# Protein abundance in human HEK293T cells transfected with empty vector or GFP-USP14 (1 to 198 of 3168)

Human embryonic kidney 293T cells were transiently transfected with either an empty vector or a plasmid encoding GFP-tagged USP14, then lysed for whole-cell proteome analysis by label-free mass spectrometry. USP14 is a deubiquitinating enzyme that associates with the proteasome and can trim ubiquitin chains from substrates, potentially sparing them from degradation. The study was aimed at finding USP14 substrates relevant to diffuse large B-cell lymphoma, and this page combines both transfection conditions.

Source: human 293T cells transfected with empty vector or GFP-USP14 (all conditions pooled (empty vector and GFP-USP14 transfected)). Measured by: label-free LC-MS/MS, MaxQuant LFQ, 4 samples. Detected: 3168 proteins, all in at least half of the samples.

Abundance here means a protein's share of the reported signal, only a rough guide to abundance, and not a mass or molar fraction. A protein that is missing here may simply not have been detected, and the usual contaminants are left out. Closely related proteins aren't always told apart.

| Gene | Protein | Abundance (%) |
| --- | --- | --- |
| H2BC21/H2BC3/H2BC17/… | Histone H2B type 2-E | 2.1 |
| ACTG1 | Actin, cytoplasmic 2 | 2 |
| EEF1A1/EEF1A1P5 | Elongation factor 1-alpha 1 | 1.4 |
| EEF2 | Elongation factor 2 | 1.3 |
| GAPDH | Glyceraldehyde-3-phosphate dehydrogenase | 1.2 |
| HSP90AB1 | Heat shock protein HSP 90-beta | 1.1 |
| H4C1 | Histone H4 | 1.1 |
| TUBA1B | Tubulin alpha-1B chain | 0.99 |
| HSPA8 | Heat shock cognate 71 kDa protein | 0.91 |
| TUBB4B | Tubulin beta-4B chain | 0.91 |
| H2AC14/H2AC12/H2AJ/… | Histone H2A type 1-J | 0.87 |
| NPM1 | Nucleophosmin | 0.86 |
| VIM | Vimentin | 0.78 |
| PKM | Pyruvate kinase PKM | 0.76 |
| HSPD1 | 60 kDa heat shock protein, mitochondrial | 0.72 |
| PPIA | Peptidyl-prolyl cis-trans isomerase A | 0.68 |
| HNRNPA2B1 | Heterogeneous nuclear ribonucleoproteins A2/B1 | 0.66 |
| H3-3A | Histone H3.3 | 0.66 |
| CKB | Creatine kinase B-type | 0.61 |
| ENO1 | Alpha-enolase | 0.6 |
| HNRNPA1/HNRNPA1L3 | Heterogeneous nuclear ribonucleoprotein A1 | 0.59 |
| LDHB | L-lactate dehydrogenase B chain | 0.58 |
| PARP1 | Poly [ADP-ribose] polymerase 1 | 0.55 |
| HSPA1B/HSPA1A | Heat shock 70 kDa protein 1B | 0.55 |
| HNRNPU | Heterogeneous nuclear ribonucleoprotein U | 0.53 |
| NCL | Nucleolin | 0.53 |
| LDHA | L-lactate dehydrogenase A chain | 0.5 |
| HSP90AA1 | Heat shock protein HSP 90-alpha | 0.5 |
| FASN | Fatty acid synthase | 0.46 |
| PRDX1 | Peroxiredoxin-1 | 0.46 |
| TPI1 | Triosephosphate isomerase | 0.45 |
| YWHAE | 14-3-3 protein epsilon | 0.45 |
| ALDOA | Fructose-bisphosphate aldolase A | 0.43 |
| ATP5F1B | ATP synthase F(1) complex subunit beta, mitochondrial | 0.4 |
| CFL1 | Cofilin-1 | 0.4 |
| EIF4A1 | Eukaryotic initiation factor 4A-I | 0.4 |
| HNRNPK | Heterogeneous nuclear ribonucleoprotein K | 0.37 |
| PRKDC | DNA-dependent protein kinase catalytic subunit | 0.37 |
| HNRNPC/HNRNPCL4/HNRNPCL1/… | Heterogeneous nuclear ribonucleoproteins C1/C2 | 0.35 |
| CLTC | Clathrin heavy chain 1 | 0.34 |
| EEF1G | Elongation factor 1-gamma | 0.34 |
| PTBP1 | Polypyrimidine tract-binding protein 1 | 0.34 |
| RAN | GTP-binding nuclear protein Ran | 0.33 |
| DHX9 | ATP-dependent RNA helicase A | 0.33 |
| SLC25A6 | ADP/ATP translocase 3 | 0.31 |
| HSPA5 | Endoplasmic reticulum chaperone BiP | 0.31 |
| PGK1 | Phosphoglycerate kinase 1 | 0.31 |
| NME1 | Nucleoside diphosphate kinase A | 0.3 |
| HNRNPD | Heterogeneous nuclear ribonucleoprotein D0 | 0.29 |
| CCT3 | T-complex protein 1 subunit gamma | 0.29 |
| MDH2 | Malate dehydrogenase, mitochondrial | 0.28 |
| HSPA9 | Stress-70 protein, mitochondrial | 0.28 |
| DYNC1H1 | Cytoplasmic dynein 1 heavy chain 1 | 0.27 |
| CCT8 | T-complex protein 1 subunit theta | 0.27 |
| MYH9 | Myosin-9 | 0.27 |
| H1-2 | Histone H1.2 | 0.26 |
| DDX39B | Spliceosome RNA helicase DDX39B | 0.26 |
| EIF5A/EIF5AL1 | Eukaryotic translation initiation factor 5A-1 | 0.26 |
| HSP90B1 | Endoplasmin | 0.26 |
| SFPQ | Splicing factor, proline- and glutamine-rich | 0.25 |
| CCT5 | T-complex protein 1 subunit epsilon | 0.25 |
| DDX17 | Probable ATP-dependent RNA helicase DDX17 | 0.25 |
| UBA1 | Ubiquitin-like modifier-activating enzyme 1 | 0.25 |
| YWHAZ | 14-3-3 protein zeta/delta | 0.25 |
| H2BC13/H2BC14/H2BC15/… | Histone H2B type 1-L | 0.25 |
| PLS3 | Plastin-3 | 0.25 |
| RPL4 | Large ribosomal subunit protein uL4 | 0.25 |
| ATP5F1A | ATP synthase F(1) complex subunit alpha, mitochondrial | 0.25 |
| CCT2 | T-complex protein 1 subunit beta | 0.25 |
| PHGDH | D-3-phosphoglycerate dehydrogenase | 0.24 |
| RPLP2 | Large ribosomal subunit protein P2 | 0.24 |
| VCP | Transitional endoplasmic reticulum ATPase | 0.24 |
| HMGB1 | High mobility group protein B1 | 0.24 |
| GANAB | Neutral alpha-glucosidase AB | 0.23 |
| RPSA/RPSA2 | Small ribosomal subunit protein uS2 | 0.23 |
| CCT4 | T-complex protein 1 subunit delta | 0.23 |
| RPS3A | Small ribosomal subunit protein eS1 | 0.23 |
| RACK1 | Small ribosomal subunit protein RACK1 | 0.22 |
| HSPE1 | 10 kDa heat shock protein, mitochondrial | 0.22 |
| HNRNPM | Heterogeneous nuclear ribonucleoprotein M | 0.22 |
| CCT7 | T-complex protein 1 subunit eta | 0.21 |
| XRCC6 | X-ray repair cross-complementing protein 6 | 0.21 |
| TCP1 | T-complex protein 1 subunit alpha | 0.21 |
| RPL3 | Large ribosomal subunit protein uL3 | 0.21 |
| HNRNPL | Heterogeneous nuclear ribonucleoprotein L | 0.21 |
| CCT6A | T-complex protein 1 subunit zeta | 0.2 |
| PFN1 | Profilin-1 | 0.2 |
| PABPC1 | Polyadenylate-binding protein 1 | 0.2 |
| XRCC5 | X-ray repair cross-complementing protein 5 | 0.2 |
| SHMT2 | Serine hydroxymethyltransferase, mitochondrial | 0.2 |
| RPS3 | Small ribosomal subunit protein uS3 | 0.2 |
| PRDX6 | Peroxiredoxin-6 | 0.2 |
| HNRNPA3 | Heterogeneous nuclear ribonucleoprotein A3 | 0.2 |
| TXN | Thioredoxin | 0.2 |
| ATP1A1 | Sodium/potassium-transporting ATPase subunit alpha-1 | 0.2 |
| FLNA | Filamin-A | 0.19 |
| RPL15 | Large ribosomal subunit protein eL15 | 0.19 |
| PDIA3 | Protein disulfide-isomerase A3 | 0.19 |
| RPS4X | Small ribosomal subunit protein eS4, X isoform | 0.19 |
| SOD1 | Superoxide dismutase [Cu-Zn] | 0.19 |
| PGAM1 | Phosphoglycerate mutase 1 | 0.19 |
| ACTN4 | Alpha-actinin-4 | 0.19 |
| KPNB1 | Importin subunit beta-1 | 0.18 |
| NUP205 | Nuclear pore complex protein Nup205 | 0.18 |
| STIP1 | Stress-induced-phosphoprotein 1 | 0.18 |
| TUBB | Tubulin beta chain | 0.17 |
| ILF3 | Interleukin enhancer-binding factor 3 | 0.17 |
| RPS2 | Small ribosomal subunit protein uS5 | 0.17 |
| RPS27A/UBA52/UBB/… | Ubiquitin-ribosomal protein eS31 fusion protein | 0.17 |
| ANXA5 | Annexin A5 | 0.17 |
| RPL6 | Large ribosomal subunit protein eL6 | 0.17 |
| PCNA | Proliferating cell nuclear antigen | 0.17 |
| SYNCRIP | Heterogeneous nuclear ribonucleoprotein Q | 0.17 |
| PEBP1 | Phosphatidylethanolamine-binding protein 1 | 0.17 |
| RPL7A | Large ribosomal subunit protein eL8 | 0.17 |
| HPRT1 | Hypoxanthine-guanine phosphoribosyltransferase | 0.17 |
| CALM3/CALM2/CALM1 | Calmodulin-3 | 0.16 |
| RPL7 | Large ribosomal subunit protein uL30 | 0.16 |
| NONO | Non-POU domain-containing octamer-binding protein | 0.16 |
| RPS9 | Small ribosomal subunit protein uS4 | 0.16 |
| TRIM28 | Transcription intermediary factor 1-beta | 0.16 |
| SERBP1 | SERPINE1 mRNA-binding protein 1 | 0.16 |
| PAICS | Bifunctional phosphoribosylaminoimidazole carboxylase/phosphoribosylaminoimidazole succinocarboxamide synthetase | 0.16 |
| CANX | Calnexin | 0.16 |
| EPRS1 | Bifunctional glutamate/proline--tRNA ligase | 0.16 |
| GART | Trifunctional purine biosynthetic protein adenosine-3 | 0.16 |
| MATR3 | Matrin-3 | 0.16 |
| ACTC1/ACTA1/ACTA2/… | Actin, alpha cardiac muscle 1 | 0.15 |
| SNRNP200 | U5 small nuclear ribonucleoprotein 200 kDa helicase | 0.15 |
| HNRNPH1 | Heterogeneous nuclear ribonucleoprotein H | 0.15 |
| H3C1/H3-4/H3-5 | Histone H3.1 | 0.15 |
| RPL13 | Large ribosomal subunit protein eL13 | 0.15 |
| P4HB | Protein disulfide-isomerase | 0.15 |
| GDI2 | Rab GDP dissociation inhibitor beta | 0.15 |
| CYCS | Cytochrome c | 0.15 |
| TUFM | Elongation factor Tu, mitochondrial | 0.15 |
| IMPDH2 | Inosine-5'-monophosphate dehydrogenase 2 | 0.14 |
| SLC3A2 | Amino acid transporter heavy chain SLC3A2 | 0.14 |
| RPS5 | Small ribosomal subunit protein uS7 | 0.14 |
| ACLY | ATP-citrate synthase | 0.14 |
| HSPA4 | Heat shock 70 kDa protein 4 | 0.14 |
| GLO1 | Lactoylglutathione lyase | 0.14 |
| PCBP2 | Poly(rC)-binding protein 2 | 0.14 |
| EEF1B2 | Elongation factor 1-beta | 0.14 |
| MTHFD1 | C-1-tetrahydrofolate synthase, cytoplasmic | 0.14 |
| RPS12 | Small ribosomal subunit protein eS12 | 0.14 |
| TKT | Transketolase | 0.14 |
| RPLP0/RPLP0P6 | Large ribosomal subunit protein uL10 | 0.14 |
| LMNB1 | Lamin-B1 | 0.14 |
| CALR | Calreticulin | 0.14 |
| PPIB | Peptidyl-prolyl cis-trans isomerase B | 0.14 |
| PPA1 | Inorganic pyrophosphatase | 0.14 |
| RPL10A | Large ribosomal subunit protein uL1 | 0.14 |
| GSTP1 | Glutathione S-transferase P | 0.13 |
| RPL18 | Large ribosomal subunit protein eL18 | 0.13 |
| IPO5 | Importin-5 | 0.13 |
| NME2/NME2P1 | Nucleoside diphosphate kinase B | 0.13 |
| C1QBP | Complement component 1 Q subcomponent-binding protein, mitochondrial | 0.13 |
| LRPPRC | Leucine-rich PPR motif-containing protein, mitochondrial | 0.13 |
| HNRNPF | Heterogeneous nuclear ribonucleoprotein F | 0.13 |
| RPS11 | Small ribosomal subunit protein uS17 | 0.13 |
| RPS8 | Small ribosomal subunit protein eS8 | 0.13 |
| YARS1 | Tyrosine--tRNA ligase, cytoplasmic | 0.13 |
| GPI | Glucose-6-phosphate isomerase | 0.13 |
| EIF3A | Eukaryotic translation initiation factor 3 subunit A | 0.13 |
| RPL10 | Large ribosomal subunit protein uL16 | 0.13 |
| PRPF8 | Pre-mRNA-processing-splicing factor 8 | 0.12 |
| AHCY | Adenosylhomocysteinase | 0.12 |
| RPN1 | Dolichyl-diphosphooligosaccharide--protein glycosyltransferase subunit 1 | 0.12 |
| PA2G4 | Proliferation-associated protein 2G4 | 0.12 |
| PSAT1 | Phosphoserine aminotransferase | 0.12 |
| PHB1 | Prohibitin 1 | 0.12 |
| KHSRP | Far upstream element-binding protein 2 | 0.12 |
| NAP1L1 | Nucleosome assembly protein 1-like 1 | 0.12 |
| PYGL | Glycogen phosphorylase, liver form | 0.12 |
| SF3B1 | Splicing factor 3B subunit 1 | 0.12 |
| RPL5 | Large ribosomal subunit protein uL18 | 0.12 |
| SET | Protein SET | 0.12 |
| DDX21 | Nucleolar RNA helicase 2 | 0.12 |
| IARS1 | Isoleucine--tRNA ligase, cytoplasmic | 0.12 |
| FKBP4 | Peptidyl-prolyl cis-trans isomerase FKBP4 | 0.12 |
| GOT2 | Aspartate aminotransferase, mitochondrial | 0.12 |
| TARS1 | Threonine--tRNA ligase 1, cytoplasmic | 0.12 |
| SSB | Lupus La protein | 0.12 |
| RPS7 | Small ribosomal subunit protein eS7 | 0.11 |
| TAGLN2 | Transgelin-2 | 0.11 |
| RPS16 | Small ribosomal subunit protein uS9 | 0.11 |
| RANBP1 | Ran-specific GTPase-activating protein | 0.11 |
| GCN1 | Stalled ribosome sensor GCN1 | 0.11 |
| DDX3X/DDX3Y | ATP-dependent RNA helicase DDX3X | 0.11 |
| ATIC | Bifunctional purine biosynthesis protein ATIC | 0.11 |
| CA2 | Carbonic anhydrase 2 | 0.11 |
| EFTUD2 | 116 kDa U5 small nuclear ribonucleoprotein component | 0.11 |
| CAND1 | Cullin-associated NEDD8-dissociated protein 1 | 0.11 |
| HNRNPAB | Heterogeneous nuclear ribonucleoprotein A/B | 0.11 |
| PCBP1 | Poly(rC)-binding protein 1 | 0.11 |
| UCHL1 | Ubiquitin carboxyl-terminal hydrolase isozyme L1 | 0.11 |
| RPL9 | Large ribosomal subunit protein uL6 | 0.1 |

Core histones, cytoplasmic actin, translation elongation factors, glycolytic enzymes such as GAPDH, pyruvate kinase and enolase, and the HSP90 and HSP70 chaperones lead the list, as expected for a rapidly growing cultured cell line. Values are each protein's percentage share of the total measured intensity, not absolute amounts. Because half of the material comes from cells overexpressing tagged USP14, its own level and that of any proteins it stabilises are not representative of untransfected 293T cells.